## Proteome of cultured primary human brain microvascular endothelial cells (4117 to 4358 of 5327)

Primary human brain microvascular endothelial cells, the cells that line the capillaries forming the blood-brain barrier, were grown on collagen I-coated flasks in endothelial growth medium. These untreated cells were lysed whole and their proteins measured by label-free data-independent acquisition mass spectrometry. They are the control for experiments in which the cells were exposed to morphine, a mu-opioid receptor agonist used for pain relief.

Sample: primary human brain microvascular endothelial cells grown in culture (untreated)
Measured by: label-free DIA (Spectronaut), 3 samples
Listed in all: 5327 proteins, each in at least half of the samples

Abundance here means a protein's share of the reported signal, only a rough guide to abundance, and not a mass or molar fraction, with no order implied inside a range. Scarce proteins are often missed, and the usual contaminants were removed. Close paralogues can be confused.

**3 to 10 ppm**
ABCD1 (ATP-binding cassette sub-family D member 1) [P33897]
ACOT8 (Acyl-coenzyme A thioesterase 8) [O14734]
ADGRF5 (Adhesion G protein-coupled receptor F5) [Q8IZF2]
AGFG2 (Arf-GAP domain and FG repeat-containing protein 2) [O95081]
AKAP9 (A-kinase anchor protein 9) [Q99996]
AKT3 (RAC-gamma serine/threonine-protein kinase) [Q9Y243]
ALG11 (GDP-Man:Man(3)GlcNAc(2)-PP-Dol alpha-1,2-mannosyltransferase) [Q2TAA5]
ANAPC5 (Anaphase-promoting complex subunit 5) [Q9UJX4]
AP1G2 (AP-1 complex subunit gamma-like 2) [O75843]
ARHGAP24 (Rho GTPase-activating protein 24) [Q8N264]
ARL6IP4 (ADP-ribosylation factor-like protein 6-interacting protein 4) [Q66PJ3]
ASNS (Asparagine synthetase [glutamine-hydrolyzing]) [P08243]
ASRGL1 (Isoaspartyl peptidase/L-asparaginase) [Q7L266]
ATE1 (Arginyl-tRNA--protein transferase 1) [O95260]
ATM (Serine-protein kinase ATM) [Q13315]
ATP11C (Phospholipid-transporting ATPase IG) [Q8NB49]
AXL (Tyrosine-protein kinase receptor UFO) [P30530]
BAK1 (Bcl-2 homologous antagonist/killer) [Q16611]
BET1L (BET1-like protein) [Q9NYM9]
BORCS5 (BLOC-1-related complex subunit 5) [Q969J3]
BRD3 (Bromodomain-containing protein 3) [Q15059]
BRI3BP (BRI3-binding protein) [Q8WY22]
CALCOCO2 (Calcium-binding and coiled-coil domain-containing protein 2) [Q13137]
CAMK1 (Calcium/calmodulin-dependent protein kinase type 1) [Q14012]
CAPN7 (Calpain-7) [Q9Y6W3]
CARD8 (Caspase recruitment domain-containing protein 8) [Q9Y2G2]
CARS2 (Probable cysteine--tRNA ligase, mitochondrial) [Q9HA77]
CCNH (Cyclin-H) [P51946]
CENPT (Centromere protein T) [Q96BT3]
CERS2 (Ceramide synthase 2) [Q96G23]
CHUK (Inhibitor of nuclear factor kappa-B kinase subunit alpha) [O15111]
CIAO2A (Cytosolic iron-sulfur assembly component 2A) [Q9H5X1]
CLN6 (Ceroid-lipofuscinosis neuronal protein 6) [Q9NWW5]
CLP1 (Polyribonucleotide 5'-hydroxyl-kinase Clp1) [Q92989]
CMTM6 (CKLF-like MARVEL transmembrane domain-containing protein 6) [Q9NX76]
CMTR1 (Cap-specific mRNA (nucleoside-2'-O-)-methyltransferase 1) [Q8N1G2]
CNOT10 (CCR4-NOT transcription complex subunit 10) [Q9H9A5]
COL8A1 (Collagen alpha-1(VIII) chain) [P27658]
COMMD4 (COMM domain-containing protein 4) [Q9H0A8]
CPSF4 (Cleavage and polyadenylation specificity factor subunit 4) [O95639]
CSNK1G3 (Casein kinase I isoform gamma-3) [Q9Y6M4]
CXCR4 (C-X-C chemokine receptor type 4) [P61073]
CYFIP2 (Cytoplasmic FMR1-interacting protein 2) [Q96F07]
CYP20A1 (Cytochrome P450 20A1) [Q6UW02]
DCUN1D3 (DCN1-like protein 3) [Q8IWE4]
DDHD2 (Triacylglycerol hydrolase DDHD2) [O94830]
DDX51 (ATP-dependent RNA helicase DDX51) [Q8N8A6]
DENND4C (DENN domain-containing protein 4C) [Q5VZ89]
DHX37 (Probable ATP-dependent RNA helicase DHX37) [Q8IY37]
DICER1 (Endoribonuclease Dicer) [Q9UPY3]
DPH5 (Diphthine methyl ester synthase) [Q9H2P9]
DPP4 (Dipeptidyl peptidase 4) [P27487]
EED (Polycomb protein EED) [O75530]
ELMOD2 (ELMO domain-containing protein 2) [Q8IZ81]
ELP6 (Elongator complex protein 6) [Q0PNE2]
ERAL1 (GTPase Era, mitochondrial) [O75616]
ERGIC3 (Endoplasmic reticulum-Golgi intermediate compartment protein 3) [Q9Y282]
ERI3 (ERI1 exoribonuclease 3) [O43414]
FAM120B (Constitutive coactivator of peroxisome proliferator-activated receptor gamma) [Q96EK7]
FAM171A1 (Protein FAM171A1) [Q5VUB5]
FARP1 (FERM, ARHGEF and pleckstrin domain-containing protein 1) [Q9Y4F1]
FIG4 (Polyphosphoinositide phosphatase) [Q92562]
FLCN (Folliculin) [Q8NFG4]
FYN (Tyrosine-protein kinase Fyn) [P06241]
GALM (Galactose mutarotase) [Q96C23]
GALNT4 (Polypeptide N-acetylgalactosaminyltransferase 4) [Q8N4A0]
GAN (Gigaxonin) [Q9H2C0]
GATB (Glutamyl-tRNA(Gln) amidotransferase subunit B, mitochondrial) [O75879]
GATC (Glutamyl-tRNA(Gln) amidotransferase subunit C, mitochondrial) [O43716]
GEMIN2 (Gem-associated protein 2) [O14893]
GEMIN6 (Gem-associated protein 6) [Q8WXD5]
GGA3 (ADP-ribosylation factor-binding protein GGA3) [Q9NZ52]
GGPS1 (Geranylgeranyl pyrophosphate synthase) [O95749]
GLUL (Glutamine synthetase) [P15104]
GNL2 (Nucleolar GTP-binding protein 2) [Q13823]
GOLGA1 (Golgin subfamily A member 1) [Q92805]
GOLGA7 (Golgin subfamily A member 7) [Q7Z5G4]
GOLPH3 (Golgi phosphoprotein 3) [Q9H4A6]
GPALPP1 (GPALPP motifs-containing protein 1) [Q8IXQ4]
GPAT3 (Glycerol-3-phosphate acyltransferase 3) [Q53EU6]
GPSM1 (G-protein-signaling modulator 1) [Q86YR5]
GRAMD1A (Protein Aster-A) [Q96CP6]
GSKIP (GSK3B-interacting protein) [Q9P0R6]
GSTM4/GSTM1 (Glutathione S-transferase Mu 4) [Q03013]
GSTT1 (Glutathione S-transferase theta-1) [P30711]
GTF3C3 (General transcription factor 3C polypeptide 3) [Q9Y5Q9]
GTPBP6 (Putative GTP-binding protein 6) [O43824]
GXYLT1 (Glucoside xylosyltransferase 1) [Q4G148]
HDGFL3 (Hepatoma-derived growth factor-related protein 3) [Q9Y3E1]
HDHD2 (Haloacid dehalogenase-like hydrolase domain-containing protein 2) [Q9H0R4]
HEXIM1 (Protein HEXIM1) [O94992]
HMG20A (High mobility group protein 20A) [Q9NP66]
HSPB11 [_DLVHTEGQLQNEEIVAHDGSATYLR_.3]
IMPACT (Protein IMPACT) [Q9P2X3]
INPP4A (Inositol polyphosphate-4-phosphatase type I A) [Q96PE3]
INPP5K (Inositol polyphosphate 5-phosphatase K) [Q9BT40]
INTS11 (Integrator complex subunit 11) [Q5TA45]
ITGA10 (Integrin alpha-10) [O75578]
KANK1 (KN motif and ankyrin repeat domain-containing protein 1) [Q14678]
KCMF1 (E3 ubiquitin-protein ligase KCMF1) [Q9P0J7]
KIAA1671 (Uncharacterized protein KIAA1671) [Q9BY89]
KLHL22 (Kelch-like protein 22) [Q53GT1]
KSR1 (Kinase suppressor of Ras 1) [Q8IVT5]
LACTB2 (Endoribonuclease LACTB2) [Q53H82]
LIMK2 (LIM domain kinase 2) [P53671]
LPGAT1 (Acyl-CoA:lysophosphatidylglycerol acyltransferase 1) [Q92604]
LPIN1 (Phosphatidate phosphatase LPIN1) [Q14693]
LRCH4 (Leucine-rich repeat and calponin homology domain-containing protein 4) [O75427]
LRIG1 (Leucine-rich repeats and immunoglobulin-like domains protein 1) [Q96JA1]
LYRM7 (Complex III assembly factor LYRM7) [Q5U5X0]
MAFF (Transcription factor MafF) [Q9ULX9]
MANSC1 (MANSC domain-containing protein 1) [Q9H8J5]
MAP2K6 (Dual specificity mitogen-activated protein kinase kinase 6) [P52564]
MAP3K3 (Mitogen-activated protein kinase kinase kinase 3) [Q99759]
MCAT (Malonyl-CoA-acyl carrier protein transacylase, mitochondrial) [Q8IVS2]
MICU1 (Calcium uptake protein 1, mitochondrial) [Q9BPX6]
MLH1 (DNA mismatch repair protein Mlh1) [P40692]
MNAT1 (CDK-activating kinase assembly factor MAT1) [P51948]
MORC3 (MORC family CW-type zinc finger protein 3) [Q14149]
MPC2 (Mitochondrial pyruvate carrier 2) [O95563]
MRGBP (MRG/MORF4L-binding protein) [Q9NV56]
MRM3 (rRNA methyltransferase 3, mitochondrial) [Q9HC36]
MRTFB (Myocardin-related transcription factor B) [Q9ULH7]
MT1E (Metallothionein-1E) [P04732]
MTA3 (Metastasis-associated protein MTA3) [Q9BTC8]
MTG1 (Mitochondrial ribosome-associated GTPase 1) [Q9BT17]
MTMR10 (Myotubularin-related protein 10) [Q9NXD2]
MTPAP (Poly(A) RNA polymerase, mitochondrial) [Q9NVV4]
MYCBP2 (E3 ubiquitin-protein ligase MYCBP2) [O75592]
MYL9 (Myosin regulatory light polypeptide 9) [P24844]
NEDD8-MDP1 [_LQSLGVPGAAASR_.2]
NFKBIE (NF-kappa-B inhibitor epsilon) [O00221]
NFYB (Nuclear transcription factor Y subunit beta) [P25208]
NHSL1 (NHS-like protein 1) [Q5SYE7]
NIF3L1 (NIF3-like protein 1) [Q9GZT8]
NIPBL (Nipped-B-like protein) [Q6KC79]
NMI (N-myc-interactor) [Q13287]
NRF1 (Nuclear respiratory factor 1) [Q16656]
NT5C2 (Cytosolic purine 5'-nucleotidase) [P49902]
NT5C3B (7-methylguanosine phosphate-specific 5'-nucleotidase) [Q969T7]
NT5DC3 (5'-nucleotidase domain-containing protein 3) [Q86UY8]
OCRL (Inositol polyphosphate 5-phosphatase OCRL) [Q01968]
ORC5 (Origin recognition complex subunit 5) [O43913]
OSBPL10 (Oxysterol-binding protein-related protein 10) [Q9BXB5]
OSBPL1A (Oxysterol-binding protein-related protein 1) [Q9BXW6]
P4HA3 (Prolyl 4-hydroxylase subunit alpha-3) [Q7Z4N8]
PDLIM2 (PDZ and LIM domain protein 2) [Q96JY6]
PDS5B (Sister chromatid cohesion protein PDS5 homolog B) [Q9NTI5]
PGAP6 (Post-GPI attachment to proteins factor 6) [Q9HCN3]
PGGT1B (Geranylgeranyl transferase type-1 subunit beta) [P53609]
PIGG (GPI ethanolamine phosphate transferase 2, catalytic subunit) [Q5H8A4]
PIP4K2C (Phosphatidylinositol 5-phosphate 4-kinase type-2 gamma) [Q8TBX8]
PLAU (Urokinase-type plasminogen activator) [P00749]
PLCB1 (1-phosphatidylinositol 4,5-bisphosphate phosphodiesterase beta-1) [Q9NQ66]
PLSCR1 (Phospholipid scramblase 1) [O15162]
POLR1G (DNA-directed RNA polymerase I subunit RPA34) [O15446]
POLR2M [_GLGAAEFGGAAGNVEAPGETFAQR_.2]
POM121C (Nuclear envelope pore membrane protein POM 121C) [A8CG34]
POMP (Proteasome maturation protein) [Q9Y244]
PPIL2 (RING-type E3 ubiquitin-protein ligase PPIL2) [Q13356]
PRXL2B (Prostamide/prostaglandin F synthase) [Q8TBF2]
PSMB10 (Proteasome subunit beta type-10) [P40306]
PSMG4 (Proteasome assembly chaperone 4) [Q5JS54]
PTPRM (Receptor-type tyrosine-protein phosphatase mu) [P28827]
QSOX1 (Sulfhydryl oxidase 1) [O00391]
RAB33B (Ras-related protein Rab-33B) [Q9H082]
RABGAP1L [_FLLETVVR_.2]
RAMAC (RNA guanine-N7 methyltransferase activating subunit) [Q9BTL3]
RAP1A (Ras-related protein Rap-1A) [P62834]
RBBP5 (Retinoblastoma-binding protein 5) [Q15291]
RBM45 (RNA-binding protein 45) [Q8IUH3]
RETREG2 (Reticulophagy regulator 2) [Q8NC44]
RFC1 (Replication factor C subunit 1) [P35251]
RGS10 (Regulator of G-protein signaling 10) [O43665]
RIDA (2-iminobutanoate/2-iminopropanoate deaminase) [P52758]
RIOX1 (Ribosomal oxygenase 1) [Q9H6W3]
RMDN1 (Regulator of microtubule dynamics protein 1) [Q96DB5]
RNF185 (E3 ubiquitin-protein ligase RNF185) [Q96GF1]
RRP7A (Ribosomal RNA-processing protein 7 homolog A) [Q9Y3A4]
RTL8C [_ALLALPIRPATR_.3]
SHARPIN (Sharpin) [Q9H0F6]
SHKBP1 (SH3KBP1-binding protein 1) [Q8TBC3]
SLC11A2 (Natural resistance-associated macrophage protein 2) [P49281]
SLC38A2 (Sodium-coupled neutral amino acid symporter 2) [Q96QD8]
SLC7A11 (Cystine/glutamate transporter) [Q9UPY5]
SPATA20 (Spermatogenesis-associated protein 20) [Q8TB22]
SPOCK1 (Testican-1) [Q08629]
SPRYD7 (SPRY domain-containing protein 7) [Q5W111]
SQLE (Squalene monooxygenase) [Q14534]
SRA1 (Steroid receptor RNA activator 1) [Q9HD15]
SS18 (Protein SSXT) [Q15532]
SSBP3/SSBP2 (Single-stranded DNA-binding protein 3) [Q9BWW4]
SSNA1 (Microtubule nucleation factor SSNA1) [O43805]
STAG2 (Cohesin subunit SA-2) [Q8N3U4]
STK11IP (Serine/threonine-protein kinase 11-interacting protein) [Q8N1F8]
STK25 (Serine/threonine-protein kinase 25) [O00506]
STK38L (Serine/threonine-protein kinase 38-like) [Q9Y2H1]
STXBP5 (Syntaxin-binding protein 5) [Q5T5C0]
SURF1 (Surfeit locus protein 1) [Q15526]
SUSD5 (Sushi domain-containing protein 5) [O60279]
SZRD1 (SUZ RNA-binding domain-containing) [Q7Z422]
TACSTD2 (Tumor-associated calcium signal transducer 2) [P09758]
TAGLN (Transgelin) [Q01995]
TATDN1 (Deoxyribonuclease TATDN1) [Q6P1N9]
TBC1D24 (TBC1 domain family member 24) [Q9ULP9]
THUMPD3 (tRNA (guanine(6)-N(2))-methyltransferase THUMP3) [Q9BV44]
TJAP1 (Tight junction-associated protein 1) [Q5JTD0]
TLE1 (Transducin-like enhancer protein 1) [Q04724]
TMEM115 (Transmembrane protein 115) [Q12893]
TMEM160 (Transmembrane protein 160) [Q9NX00]
TMEM59 (Transmembrane protein 59) [Q9BXS4]
TNIK (TRAF2 and NCK-interacting protein kinase) [Q9UKE5]
TOR2A [_LLDAVVPFLPLQR_.2]
TPRKB (EKC/KEOPS complex subunit TPRKB) [Q9Y3C4]
TRAM1 (Translocating chain-associated membrane protein 1) [Q15629]
TRIM26 (Tripartite motif-containing protein 26) [Q12899]
TRIM4 (E3 ubiquitin-protein ligase TRIM4) [Q9C037]
TRIM56 (E3 ubiquitin-protein ligase TRIM56) [Q9BRZ2]
TRUB1 (Pseudouridylate synthase TRUB1) [Q8WWH5]
TTC27 (Tetratricopeptide repeat protein 27) [Q6P3X3]
TUBGCP4 (Gamma-tubulin complex component 4) [Q9UGJ1]
TXNDC15 (Thioredoxin domain-containing protein 15) [Q96J42]
TXNRD2 (Thioredoxin reductase 2, mitochondrial) [Q9NNW7]
UBE2T (Ubiquitin-conjugating enzyme E2 T) [Q9NPD8]
UBP1 (Upstream-binding protein 1) [Q9NZI7]
UBTD1 (Ubiquitin domain-containing protein 1) [Q9HAC8]
UQCC1 (Ubiquinol-cytochrome c reductase complex assembly factor 1) [Q9NVA1]
URB2 (Unhealthy ribosome biogenesis protein 2 homolog) [Q14146]
USP11 (Ubiquitin carboxyl-terminal hydrolase 11) [P51784]
VAMP8 (Vesicle-associated membrane protein 8) [Q9BV40]
VANGL1 (Vang-like protein 1) [Q8TAA9]
VPS37B (Vacuolar protein sorting-associated protein 37B) [Q9H9H4]
WDR13 (WD repeat-containing protein 13) [Q9H1Z4]
XIAP (E3 ubiquitin-protein ligase XIAP) [P98170]
XPNPEP3 (Xaa-Pro aminopeptidase 3) [Q9NQH7]
XPO6 (Exportin-6) [Q96QU8]
ZFYVE19 (Abscission/NoCut checkpoint regulator) [Q96K21]
ZMYND8 (MYND-type zinc finger-containing chromatin reader ZMYND8) [Q9ULU4]
ZNF160 (Zinc finger protein 160) [Q9HCG1]
ZNF618 (Zinc finger protein 618) [Q5T7W0]
ZNF622 (Cytoplasmic 60S subunit biogenesis factor ZNF622) [Q969S3]
ZSWIM8 (Zinc finger SWIM domain-containing protein 8) [A7E2V4]